Metal cation symporter ZIP8 (SLC39A8), Homo sapiens

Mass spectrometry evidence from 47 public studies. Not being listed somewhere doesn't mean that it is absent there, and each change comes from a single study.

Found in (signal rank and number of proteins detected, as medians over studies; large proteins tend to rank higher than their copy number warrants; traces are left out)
  monocyte-derived macrophages  rank 800 of 5700 (3 studies, 540 to 3100)
  iPSC-derived macrophages  rank 3300 of 9100 (1 study)
  UT-7 cells  rank 3000 of 5900 (1 study)
  pleura  rank 3200 of 5500 (1 study)
  iPSC-derived cardiomyocytes  rank 4100 of 8600 (2 studies, 2400 to 5800)
  K562 cells  rank 4700 of 7500 (4 studies, 4400 to 5100)
  Ewing sarcoma cells  rank 4800 of 7300 (1 study)
  JJN-3 cells  rank 5100 of 8400 (1 study)
  Caco-2 cells  rank 5000 of 7400 (1 study)
  NCI-H929 cells  rank 5400 of 8500 (1 study)
  induced pluripotent stem cells  rank 5400 of 7900 (1 study)
  MCF7 cells  rank 5700 of 8600 (1 study)
  HEK293 cells  rank 7600 of 11000 (1 study)

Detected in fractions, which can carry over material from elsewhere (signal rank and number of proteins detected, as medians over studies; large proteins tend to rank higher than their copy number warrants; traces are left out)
  K562 cells, mitochondria soluble fraction  rank 65 of 2200 (1 study)
  BJAB cells, cell surface  rank 100 of 940 (1 study)
  ascites, extracellular vesicles  rank 230 of 1500 (1 study)
  B-ALL cell lines, cell surface  rank 190 of 750 (1 study)
  TOM-1 cells, cell surface  rank 640 of 2300 (1 study)
  SEM cells, cell surface  rank 660 of 2400 (1 study)

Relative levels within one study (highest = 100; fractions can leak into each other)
  pleura cancer cell lines 100, autonomic ganglia cancer cell lines 60, haematopoietic and lymphoid cancer cell lines 54, prostate cancer cell lines 52, down to soft tissue cancer cell lines 17
  BT-549 cells 100, HCC1937 cells 30, HCC70 cells 20, HCC1569 cells 19, down to SK-BR-3 cells 10
  SUM149PT cells 100, BT-20 cells 36, MCF7 cells 33, HCC1419 cells 30, down to CAL-51 cells 10
  BT-549 cells 100, HCC2157 cells 44, HCC1937 cells 36, MDA-MB-231 cells 30, down to SUM185PE cells 24
  UT-7 cells 100, HL-60 cells 55, HEL92.1.7 cells 47, MM6 cells 37, down to ML-2 cells 12
  COG-LL-332h cells 100, COG-LL-317 cells 96, PEER cells 79, CCRF-CEM cells 72, down to MHH-CALL-4 cells 30

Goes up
  human stem cell-derived lung alveolar type II epithelial cells; nsp15 H235A EndoU mutant vs wild-type SARS-CoV-2 (72 h): 1.7-fold (n=3)
  extracellular vesicles isolated from human amniotic fluid; term vs second trimester gestation: quantified only in Term (n=6)
  primary B cells isolated from human peripheral blood and cultured; EBV infection (2 days) vs uninfected: 2.5-fold (n=3)
  primary B cells isolated from human peripheral blood and cultured; EBV infection (4 days) vs uninfected: 3.5-fold (n=3)
  primary B cells isolated from human peripheral blood and cultured; EBV infection (7 days) vs uninfected: 3.8-fold (n=3)
  primary B cells isolated from human peripheral blood and cultured; EBV infection (14 days) vs uninfected: 4.5-fold (n=3)
  primary B cells isolated from human peripheral blood and cultured; EBV infection (28 days) vs uninfected: 5.3-fold (n=3)
  human Calu-3 lung adenocarcinoma cells; ancestral SARS-CoV-2 (7 days) vs UV-inactivated ancestral virus: 1.4-fold (n=3)
  human Calu-3 lung adenocarcinoma cells; ancestral SARS-CoV-2 (7 days) vs not infected: 1.4-fold (n=3)
  human Calu-3 lung adenocarcinoma cells; alpha variant SARS-CoV-2 (7 days) vs not infected: 2-fold (n=3)
  human HCC827 lung adenocarcinoma cells; gefitinib-resistant HCC827/GR vs parental HCC827: quantified only in GR resistant (n=3)
  human iPSC-derived macrophages (KOLF2 line) differentiated in culture; LPS (24 h) vs unstimulated: 2.1-fold (n=3)
  human Ff-I01 iPSCs differentiated into hepatocyte-like cells in 2D culture; day 4 of differentiation vs day 0 iPSCs: 3.1-fold (n=2)
  human Ff-I01 iPSCs differentiated into hepatocyte-like cells in 2D culture; day 7 of differentiation vs day 0 iPSCs: 6.6-fold (n=3)
  human Ff-I01 iPSCs differentiated into hepatocyte-like cells in 2D culture; day 9 of differentiation vs day 0 iPSCs: 6-fold (n=3)
  human Ff-I01 iPSCs differentiated into hepatocyte-like cells in 2D culture; day 11 of differentiation vs day 0 iPSCs: 2.9-fold (n=3); this study has 2 more such comparisons
  human JMSU1 bladder cancer cells; erdafitinib-resistant vs parental: 2.6-fold (n=3)
  lysosomes isolated by Lyso-IP from human K562 CRISPRi cells (total lysosomal extract); MYLIP knockdown vs non-targeting control: 1.6-fold (n=3)
  human K562 chronic myeloid leukemia cells and their imatinib-resistant derivative ImR; imatinib-resistant ImR vs parental K562, both drug-free: 1.9-fold (n=4)
  human MCF7 breast cancer cells; long-term estrogen-deprived (LTED) vs parental, both serum-starved and unstimulated: quantified only in LTED 0 min (n=3)
  human MDA-MB-231 breast cancer cells; palbociclib (7 days) vs DMSO, in serum-containing medium: 1.8-fold (n=2)
  human MDA-MB-231 breast cancer cells; palbociclib (7 days) vs DMSO, serum-free medium for the last 24 h: 1.8-fold (n=3)
  in vitro polarized macrophages derived from blood monocytes of healthy donors; M1 polarization (LPS + IFN-gamma) vs M2 polarization (IL-4 + IL-13): 6.9-fold (n=3)
  human PaTu-8902 pancreatic cancer cells; 500 nM brequinar (7 days) vs DMSO: 2-fold (n=3)
  human PaTu-8902 pancreatic cancer cells; 5 uM brequinar (7 days) vs DMSO: 2.1-fold (n=3)

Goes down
  human A431 epidermoid carcinoma cells; gefitinib (48 h) vs untreated, both with control siRNA: 1.3-fold (n=3)
  human Caco-2 cells; SARS-CoV-2 infection (24 h) vs mock: 1.5-fold (n=3)
  patient-derived GNS166 glioma stem cells cultured as adherent neural stem cell cultures; 5 µM FRB44 vs untreated: 2.4-fold (n=4)
  human HEK293T cells; MARCHF6 knockout vs non-targeting control: 1.6-fold (n=3)
  human HL-60 acute myeloid leukemia cells; venetoclax-azacitidine resistant subline vs parental: 2.7-fold (n=4)
  human induced pluripotent stem cells differentiated into keratinocytes in culture; passage 0 vs day 17 of differentiation: 2-fold (n=5)
  early-stage non-small cell lung cancer tumours; squamous cell carcinoma vs adenocarcinoma: 1.3-fold (n=32)
  human MM.1S multiple myeloma cells; palbociclib (24 h) vs DMSO: 1.7-fold (n=2)
  human monocyte-derived M1 macrophages (M-CSF differentiated, then LPS and IFN-γ for 2 days); extracellular ORF8 (48 h) vs mock: 2.2-fold (n=3)
  human RC-K8 lymphoma cell clones; ZNF217 knockout vs wild type: 1.6-fold (n=4)
  human UM-Chor1 chordoma cells expressing Cas9; TBXT-inhibiting DARPin D4 vs control DARPin E3_5, both with non-targeting sgRNA: 6.4-fold (n=3)

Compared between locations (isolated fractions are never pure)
  Homo sapiens CD4+ T cells; membrane/organelle fraction vs cytosol, resting cells: 3.9-fold higher (n=3)